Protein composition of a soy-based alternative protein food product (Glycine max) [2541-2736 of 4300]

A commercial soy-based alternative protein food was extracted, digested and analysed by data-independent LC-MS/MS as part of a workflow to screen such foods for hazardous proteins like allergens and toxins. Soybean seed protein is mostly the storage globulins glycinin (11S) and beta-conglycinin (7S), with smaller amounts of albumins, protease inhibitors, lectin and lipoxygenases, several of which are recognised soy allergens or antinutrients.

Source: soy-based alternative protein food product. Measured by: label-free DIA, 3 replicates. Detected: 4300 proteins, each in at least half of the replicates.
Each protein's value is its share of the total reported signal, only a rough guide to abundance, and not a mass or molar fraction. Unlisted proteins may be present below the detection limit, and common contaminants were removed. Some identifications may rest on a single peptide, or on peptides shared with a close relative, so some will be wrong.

| rank | id | accession | name | share (ppm) |
| --- | --- | --- | --- | --- |
| 2541 | LOC100785725 | I1J9H6 | cysteine desulfurase | 5.7 |
| 2542 | I1K006 | I1K006 | 1-deoxy-D-xylulose-5-phosphate reductoisomerase | 5.7 |
| 2543 | LOC100815724 | A0A368UGI4 | EF-hand domain-containing protein | 5.7 |
| 2544 | GLYMA_07G221200 | I1KM82 | Secondary thiamine-phosphate synthase enzyme | 5.7 |
| 2545 | I1M296 | I1M296 | LisH domain-containing protein | 5.7 |
| 2546 | LOC100807527 | I1N0X9 | Sucrose-phosphate synthase | 5.7 |
| 2547 | LOC100305531 | C6SVI1 | V-type proton ATPase subunit F | 5.7 |
| 2548 | LOC100783362 | I1M4U5 | RRM domain-containing protein | 5.7 |
| 2549 | GLYMA_19G220900 | A0A0R0F2J1 | PPR_long domain-containing protein | 5.7 |
| 2550 | C6TJJ8 | C6TJJ8 | Glycine-rich RNA-binding protein RZ1A | 5.7 |
| 2551 | LOC100778595 | I1JAG0 | RRM domain-containing protein | 5.7 |
| 2552 | LOC100814740 | I1KJ35 | Beta-glucosidase 44 | 5.7 |
| 2553 | K7MMF4 | K7MMF4 | ATP synthase protein MI25 | 5.7 |
| 2554 | A0A0R0GFW0 | A0A0R0GFW0 | glucan endo-1,3-beta-D-glucosidase | 5.6 |
| 2555 | LOC100818771 | I1LQS4 | UDP-glucuronate decarboxylase | 5.6 |
| 2556 | CYP73A11 | Q42797 | Trans-cinnamate 4-monooxygenase | 5.6 |
| 2557 | A0A0R0E794 | A0A0R0E794 | ADH_N domain-containing protein | 5.6 |
| 2558 | LOC100798346 | I1LVI3 | dynamin GTPase | 5.6 |
| 2559 | LOC100784894 | I1JRJ1 | eIF-2B GDP-GTP exchange factor subunit epsilon | 5.6 |
| 2560 | LOC100499656 | C6SV60 | 30S ribosomal protein S20, chloroplastic | 5.6 |
| 2561 | rps8 | Q2PMQ0 | Small ribosomal subunit protein uS8c | 5.6 |
| 2562 | LOC100819892 | I1KLZ7 | Vacuolar import/degradation Vid27 C-terminal domain-containing protein | 5.6 |
| 2563 | LOC100816132 | I1K0B3 | Ubiquitin-like modifier-activating enzyme 5 | 5.6 |
| 2564 | A0A0R0JGK7 | A0A0R0JGK7 | SHSP domain-containing protein | 5.6 |
| 2565 | GLYMA_02G165300 | A0A0R0L5B0 | pyruvate kinase | 5.6 |
| 2566 | A0A0R0HPS3 | A0A0R0HPS3 | AbfB domain-containing protein | 5.6 |
| 2567 | C6TEP8 | C6TEP8 | hydroxymethylbilane synthase | 5.6 |
| 2568 | C6SYH7 | C6SYH7 | Small nuclear ribonucleoprotein E | 5.6 |
| 2569 | I1MM35 | I1MM35 | hydroxyisourate hydrolase | 5.6 |
| 2570 | I1KSP4 | I1KSP4 | Mitochondrial proton/calcium exchanger protein | 5.6 |
| 2571 | GLYMA_06G155700 | A0A0R0JSY5 | F-box domain-containing protein | 5.6 |
| 2572 | A0A0R0KIX6 | A0A0R0KIX6 | PsbP C-terminal domain-containing protein | 5.5 |
| 2573 | LOC100778761 | K7MF41 | Uncharacterized protein | 5.5 |
| 2574 | LOC100780421 | I1LI99 | Ubiquitin-like domain-containing protein | 5.5 |
| 2575 | LOC100814754 | I1MJ14 | Heme-binding protein 2 | 5.5 |
| 2576 | LOC100784989 | A0A0R0IYN4 | Peptidase M20 dimerisation domain-containing protein | 5.5 |
| 2577 | LOC100788436 | I1JP77 | TPR transcription factor | 5.5 |
| 2578 | A0A0R0JRW7 | A0A0R0JRW7 | Uncharacterized protein | 5.5 |
| 2579 | GLYMA_19G261500 | K7N0G2 | Calcineurin-like phosphoesterase domain-containing protein | 5.5 |
| 2580 | LOC100779956 | I1M2B6 | KOW domain-containing protein | 5.5 |
| 2581 | A0A0R0HMF0 | A0A0R0HMF0 | TPR_REGION domain-containing protein | 5.5 |
| 2582 | LOC100818651 | I1M675 | Calponin-homology (CH) domain-containing protein | 5.5 |
| 2583 | A0A0R0HLZ4 | A0A0R0HLZ4 | 3-dehydroquinate synthase domain-containing protein | 5.5 |
| 2584 | LOC100799789 | I1KMW4 | Uncharacterized protein | 5.5 |
| 2585 | A0A0R0HHA4 | A0A0R0HHA4 | Thioredoxin domain-containing protein | 5.5 |
| 2586 | A0A0R0ERZ1 | A0A0R0ERZ1 | Pectate lyase superfamily protein domain-containing protein | 5.5 |
| 2587 | A0A0R0L5P5 | A0A0R0L5P5 | 1-acylglycerol-3-phosphate O-acyltransferase | 5.5 |
| 2588 | LOC100818152 | C6TE76 | Phospholipase/carboxylesterase/thioesterase domain-containing protein | 5.5 |
| 2589 | I1L397 | I1L397 | Protein phosphatase inhibitor 2 | 5.5 |
| 2590 | C6SVB1 | C6SVB1 | VAMP-like protein YKT61 | 5.5 |
| 2591 | LOC100796542 | I1NC77 | ER membrane protein complex subunit 2 | 5.5 |
| 2592 | LOC100499867 | C6SXJ9 | Cytochrome b-c1 complex subunit 7 | 5.5 |
| 2593 | C6T0U9 | C6T0U9 | DUF538 domain-containing protein | 5.5 |
| 2594 | I1KWV5 | I1KWV5 | Ubiquitin receptor RAD23 | 5.5 |
| 2595 | LOC100816176 | I1KU63 | Helicase ATP-binding domain-containing protein | 5.5 |
| 2596 | LOC100789882 | A0A0R0ELK1 | Mechanosensitive ion channel protein | 5.5 |
| 2597 | GSA1 | P45621 | Glutamate-1-semialdehyde 2,1-aminomutase, chloroplastic | 5.4 |
| 2598 | A0A0R0FSJ3 | A0A0R0FSJ3 | 3'-5' exonuclease domain-containing protein | 5.4 |
| 2599 | LOC100782305 | I1M8A1 | 50S ribosomal protein L31 | 5.4 |
| 2600 | LOC100819533 | I1KJR2 | arginine--tRNA ligase | 5.4 |
| 2601 | CYP14 | C6TJK9 | Peptidyl-prolyl cis-trans isomerase | 5.4 |
| 2602 | LOC100499901 | C6SXY5 | Ubiquitin-fold modifier-conjugating enzyme 1 | 5.4 |
| 2603 | A0A0R0F3H3 | A0A0R0F3H3 | methenyltetrahydrofolate cyclohydrolase | 5.4 |
| 2604 | LOC100802051 | I1JYP3 | ACB domain-containing protein | 5.4 |
| 2605 | HSP22.0 | P30236 | 22.0 kDa class IV heat shock protein | 5.4 |
| 2606 | LOC100792947 | I1MLN9 | UBX domain-containing protein | 5.4 |
| 2607 | A0A0R0EHM0 | A0A0R0EHM0 | Longin domain-containing protein | 5.4 |
| 2608 | LOC100806417 | A0A0R0FGT9 | ER membrane protein complex subunit 4 | 5.4 |
| 2609 | LOC100803823 | I1JXB6 | Uncharacterized protein | 5.4 |
| 2610 | GLYMA_12G001900 | I1LNP2 | CRAL-TRIO domain-containing protein | 5.4 |
| 2611 | LOC100785785 | I1JQL0 | Translocator protein homolog | 5.4 |
| 2612 | A0A0R0HYJ0 | A0A0R0HYJ0 | acylaminoacyl-peptidase | 5.4 |
| 2613 | K7MDY4 | K7MDY4 | Cysteine-rich transmembrane CYSTM domain-containing protein | 5.4 |
| 2614 | A0A0R0G0T0 | A0A0R0G0T0 | Carbohydrate kinase PfkB domain-containing protein | 5.4 |
| 2615 | LOC100798287 | I1N0S0 | Cytochrome P450 | 5.4 |
| 2616 | C6TFJ4 | C6TFJ4 | Outer envelope pore protein 16, chloroplastic | 5.4 |
| 2617 | C6T5R3 | C6T5R3 | PH domain-containing protein | 5.4 |
| 2618 | LOC100499746 | C6SW44 | Ribosomal protein L35A | 5.4 |
| 2619 | A0A0R0GNY2 | A0A0R0GNY2 | Bidirectional sugar transporter SWEET | 5.4 |
| 2620 | LOC100790913 | I1LMP4 | Eukaryotic translation initiation factor 3 subunit F | 5.4 |
| 2621 | C6TN79 | C6TN79 | Uncharacterized protein | 5.3 |
| 2622 | LOC100811444 | A0A368UGC3 | U-box domain-containing protein | 5.3 |
| 2623 | LOC100777576 | I1LLG6 | RING-type E3 ubiquitin transferase | 5.3 |
| 2624 | LOC100805955 | I1NCA1 | chitinase | 5.3 |
| 2625 | B0M1B1 | B0M1B1 | (S)-2-hydroxy-acid oxidase | 5.3 |
| 2626 | A0A0R0K4Z5 | A0A0R0K4Z5 | argininosuccinate synthase | 5.3 |
| 2627 | GLYMA_09G070700 | A0A0R0IB61 | Methylthioribose-1-phosphate isomerase | 5.3 |
| 2628 | LOC100795532 | I1MST3 | FGGY carbohydrate kinase domain-containing protein | 5.3 |
| 2629 | LOC100808002 | A0A0R0LDW8 | NAD-dependent epimerase/dehydratase domain-containing protein | 5.3 |
| 2630 | GLYMA_05G156900 | A0A0R0JW92 | TOG domain-containing protein | 5.3 |
| 2631 | LOC100817630 | I1L340 | C2 domain-containing protein | 5.3 |
| 2632 | I1LIL1 | I1LIL1 | hydroxymethylbilane synthase | 5.3 |
| 2633 | I1LCZ2 | I1LCZ2 | Anion-transporting ATPase-like domain-containing protein | 5.3 |
| 2634 | LOC100807310 | A0A0R0HR66 | CDK5RAP3-like protein | 5.3 |
| 2635 | LOC100795691 | I1K3K8 | Mannosyl-oligosaccharide glucosidase | 5.3 |
| 2636 | LOC100797024 | K7KB53 | Urease accessory protein F | 5.2 |
| 2637 | PR-10 | P26987 | Stress-induced protein SAM22 | 5.2 |
| 2638 | I1KEL5 | I1KEL5 | Glyco_transf_20 domain-containing protein | 5.2 |
| 2639 | LOC547993 | I1NEU4 | Peptidase A1 domain-containing protein | 5.2 |
| 2640 | A0A0R0FLW5 | A0A0R0FLW5 | Expansin | 5.2 |
| 2641 | LOC100808508 | I1KU18 | Nitrile-specifier protein 5 | 5.2 |
| 2642 | I1M9P8 | I1M9P8 | glucan endo-1,3-beta-D-glucosidase | 5.2 |
| 2643 | I1JDN1 | I1JDN1 | ATP-dependent Clp protease proteolytic subunit | 5.2 |
| 2644 | I1J673 | I1J673 | WD_REPEATS_REGION domain-containing protein | 5.2 |
| 2645 | LOC100780348 | C6TKB0 | Uncharacterized protein | 5.2 |
| 2646 | LOC100784882 | A0A0R0FDT6 | UDP-arabinopyranose mutase | 5.2 |
| 2647 | LOC100306068 | C6SXT8 | Pre-mRNA cleavage factor Im 25 kDa subunit | 5.2 |
| 2648 | I1JRW1 | I1JRW1 | chitinase | 5.2 |
| 2649 | I1JED8 | I1JED8 | X8 domain-containing protein | 5.2 |
| 2650 | GLYMA_13G158200 | A0A0R0GP18 | Phytocyanin domain-containing protein | 5.2 |
| 2651 | LOC100784721 | I1LJA4 | Nop domain-containing protein | 5.2 |
| 2652 | I1N6P9 | I1N6P9 | Ultraviolet-B receptor UVR8 | 5.2 |
| 2653 | LOC100777464 | K7KNN9 | DUF1421 domain-containing protein | 5.2 |
| 2654 | LOC102669842 | I1KHI7 | eIF-2B GDP-GTP exchange factor subunit alpha | 5.2 |
| 2655 | I1KCF6 | I1KCF6 | Iron-sulfur cluster assembly protein | 5.2 |
| 2656 | LOC100777751 | I1JQI7 | DUF255 domain-containing protein | 5.2 |
| 2657 | GLYMA_12G224800 | A0A0R0HHC1 | Proton pump-interactor 1 | 5.1 |
| 2658 | LOC100803679 | I1KA18 | acetyl-CoA carboxylase | 5.1 |
| 2659 | LOC100811898 | K7K4A7 | FAD-binding PCMH-type domain-containing protein | 5.1 |
| 2660 | LOC100778545 | I1M2R6 | Translation initiation factor eIF-2B subunit beta | 5.1 |
| 2661 | LOC100777078 | I1LS70 | 26S proteasome non-ATPase regulatory subunit 2 homolog | 5.1 |
| 2662 | A0A0R0GN30 | A0A0R0GN30 | Arginine biosynthesis bifunctional protein ArgJ, chloroplastic | 5.1 |
| 2663 | P45458 | P45458 | Malate synthase, glyoxysomal | 5.1 |
| 2664 | ALDH11A1 | I1JGN1 | Aldehyde dehydrogenase domain-containing protein | 5.1 |
| 2665 | A0A0R0HTJ4 | A0A0R0HTJ4 | Glycoside hydrolase family 2 immunoglobulin-like beta-sandwich domain-containing protein | 5.1 |
| 2666 | LOC100802679 | A0A0R4J3X7 | Major facilitator superfamily (MFS) profile domain-containing protein | 5.1 |
| 2667 | C6T9S5 | C6T9S5 | RNA-binding protein Luc7-like 2 | 5.1 |
| 2668 | I1L6Z9 | I1L6Z9 | EGF-like calcium-binding domain-containing protein | 5.1 |
| 2669 | A0A0R0EL35 | A0A0R0EL35 | PCI domain-containing protein | 5.1 |
| 2670 | LOC100784849 | A0A0R0IA82 | Peptidase A1 domain-containing protein | 5.1 |
| 2671 | I1LX03 | I1LX03 | Transmembrane protein 33 homolog | 5.1 |
| 2672 | I1LK74 | I1LK74 | Cupin type-1 domain-containing protein | 5.1 |
| 2673 | I1M3K1 | I1M3K1 | Ras-related protein Rab11D | 5.1 |
| 2674 | C6TDJ3 | C6TDJ3 | STI1/HOP DP domain-containing protein | 5.1 |
| 2675 | LOC100801609 | I1KRV5 | Ornithine aminotransferase | 5.1 |
| 2676 | A0A0R0HN81 | A0A0R0HN81 | U1 small nuclear ribonucleoprotein C | 5.1 |
| 2677 | LOC100790412 | I1NEA8 | ABC transporter domain-containing protein | 5.1 |
| 2678 | LOC100780417 | C6TBQ2 | Complex III subunit 9 | 5.1 |
| 2679 | LOC100803388 | I1L524 | Vacuolar protein sorting-associated protein 25 | 5.1 |
| 2680 | LOC100781247 | I1MNG0 | Amine oxidase domain-containing protein | 5.1 |
| 2681 | LOC100797294 | I1M3Y1 | Anthocyanin 5-aromatic acyltransferase | 5.1 |
| 2682 | LOC100787285 | I1KGB8 | Uncharacterized protein | 5 |
| 2683 | A0A0R0K0L5 | A0A0R0K0L5 | Ribonucloprotein | 5 |
| 2684 | LOC100791107 | K7KLJ9 | Alginate lyase 2 domain-containing protein | 5 |
| 2685 | LOC100808497 | I1MG34 | 60S ribosomal protein L13a-4 | 5 |
| 2686 | CYP71D10 | O48923 | Cytochrome P450 71D10 | 5 |
| 2687 | A0A0R0GJG2 | A0A0R0GJG2 | Glycosyltransferase | 5 |
| 2688 | LOC100305981 | I1MID7 | 50S ribosomal protein L13, chloroplastic | 5 |
| 2689 | LOC100782245 | A0A0R0K5D1 | Protein arginine N-methyltransferase | 5 |
| 2690 | A0A0R0KH89 | A0A0R0KH89 | Trafficking protein particle complex subunit 2 | 5 |
| 2691 | A0A368UJN5 | A0A368UJN5 | FAD-binding PCMH-type domain-containing protein | 5 |
| 2692 | C6TLG5 | C6TLG5 | Phospholipid/glycerol acyltransferase domain-containing protein | 5 |
| 2693 | LOC100784319 | C6THI7 | adenylate kinase | 5 |
| 2694 | GLYMA_09G177500 | I1L467 | H15 domain-containing protein | 5 |
| 2695 | A0A0R0J669 | A0A0R0J669 | CCR4-NOT transcription complex subunit 1 | 5 |
| 2696 | GLYMA_08G252600 | A0A368UHY2 | Auxin transport protein BIG | 5 |
| 2697 | FTRC | O49856 | Ferredoxin-thioredoxin reductase catalytic chain, chloroplastic | 5 |
| 2698 | LOC100803655 | I1NHC6 | Alkaline/neutral invertase | 5 |
| 2699 | LOC100777536 | I1JDM5 | Protein-lysine N-methyltransferase GLYMA_02G090500 | 5 |
| 2700 | LOC100797553 | K7LG12 | AB hydrolase-1 domain-containing protein | 4.9 |
| 2701 | GLYMA_12G237100 | I1LVD3 | Uncharacterized protein | 4.9 |
| 2702 | I1M0P6 | I1M0P6 | Albumin I chain a domain-containing protein | 4.9 |
| 2703 | I1LJH2 | I1LJH2 | 4-hydroxy-3-methylbut-2-enyl diphosphate reductase | 4.9 |
| 2704 | LOC100786894 | I1K073 | C3H1-type domain-containing protein | 4.9 |
| 2705 | I1K5Y5 | I1K5Y5 | Malic enzyme | 4.9 |
| 2706 | C6TN35 | C6TN35 | Small nuclear ribonucleoprotein Sm D1 | 4.9 |
| 2707 | LOC100801168 | I1NFV9 | Cyclase | 4.9 |
| 2708 | I1K6P4 | I1K6P4 | CAP-Gly domain-containing protein | 4.9 |
| 2709 | LOC111255647 | I1J732 | SHSP domain-containing protein | 4.9 |
| 2710 | GLYMA_17G002300 | K7MJ66 | NADH dehydrogenase [ubiquinone] 1 beta subcomplex subunit 3-B | 4.9 |
| 2711 | A0A0R4J2N2 | A0A0R4J2N2 | fumarate hydratase | 4.9 |
| 2712 | A0A0R0IIZ2 | A0A0R0IIZ2 | Protein kinase domain-containing protein | 4.9 |
| 2713 | A0A0R0IGS3 | A0A0R0IGS3 | HMG box domain-containing protein | 4.9 |
| 2714 | I1LYC3 | I1LYC3 | FYVE-type domain-containing protein | 4.9 |
| 2715 | LOC100810770 | I1LX52 | Protein EXORDIUM-like 2 | 4.9 |
| 2716 | A0A0R0JZP8 | A0A0R0JZP8 | RPN13_C domain-containing protein | 4.9 |
| 2717 | LOC100782529 | I1MTZ8 | Tr-type G domain-containing protein | 4.9 |
| 2718 | LOC100801697 | I1JUR9 | Signal peptide peptidase | 4.9 |
| 2719 | LOC100806226 | I1MU70 | ABC transporter domain-containing protein | 4.9 |
| 2720 | I1J937 | I1J937 | L-ascorbate oxidase homolog | 4.9 |
| 2721 | LOC100789838 | C6TGK9 | W2 domain-containing protein | 4.8 |
| 2722 | LOC100809452 | I1JGY5 | Glucose-6-phosphate isomerase | 4.8 |
| 2723 | LOC100814878 | I1NDE9 | Zinc finger ZPR1-type domain-containing protein | 4.8 |
| 2724 | A0A0R0I8A5 | A0A0R0I8A5 | C2 domain-containing protein | 4.8 |
| 2725 | I1JK48 | I1JK48 | GrpE protein homolog | 4.8 |
| 2726 | C6SXY3 | C6SXY3 | Glutaredoxin domain-containing protein | 4.8 |
| 2727 | LOC100777767 | A0A0R4J626 | Uncharacterized protein | 4.8 |
| 2728 | I1KSP9 | I1KSP9 | ACT domain-containing protein | 4.8 |
| 2729 | A0A0R0EZG1 | A0A0R0EZG1 | Single-stranded DNA-binding protein WHY1, chloroplastic | 4.8 |
| 2730 | LOC100809336 | I1K195 | Single-stranded DNA-binding protein | 4.8 |
| 2731 | C6T3Z2 | C6T3Z2 | 50S ribosomal protein L21, chloroplastic | 4.8 |
| 2732 | LOC100787992 | I1MEX0 | MPN domain-containing protein | 4.8 |
| 2733 | LOC100500257 | I1MVB9 | Uncharacterized protein | 4.8 |
| 2734 | LOC100527133 | C6T3E3 | Glycolipid transfer protein domain-containing protein | 4.8 |
| 2735 | I1KLR6 | I1KLR6 | Apoptosis inhibitor 5-like protein API5 | 4.8 |
| 2736 | LOC100786274 | I1JH95 | O-fucosyltransferase family protein | 4.8 |